Title: Plasmodium falciparum PF3D7_0704100 (Basal complex transmembrane protein 2)

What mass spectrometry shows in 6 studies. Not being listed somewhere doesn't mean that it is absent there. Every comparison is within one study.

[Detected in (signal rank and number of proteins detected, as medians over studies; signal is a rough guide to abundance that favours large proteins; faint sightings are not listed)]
- cultured cells (Plasmodium falciparum with Homo sapiens) [rank 1200 of 2500 (1 study)]
- cultured cells [rank 2100 of 3800 (2 studies, 1800 to 2400)]
- gametocytes [rank 2600 of 4300 (1 study)]
- asexual blood stage (Plasmodium falciparum with Homo sapiens) [rank 3500 of 5900 (1 study)]

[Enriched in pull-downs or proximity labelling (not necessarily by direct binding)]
- rapalog-induced miniTurbo recruitment to PfVPS13L1 vs no rapalog, in streptavidin pull-downs from Plasmodium falciparum 3D7 blood-stage parasites expressing 2xFKBP-tagged PfVPS13L1 and FRB-miniTurbo: 3.2× (n=3)
- PhIL1-BirA-GFP with biotin vs wild-type 3D7 with biotin, in streptavidin pull-downs from Plasmodium falciparum PfPhIL1-BirA-GFP blood-stage parasites vs streptavidin pull-downs from Plasmodium falciparum 3D7 blood-stage parasites: 5.2× (n=2)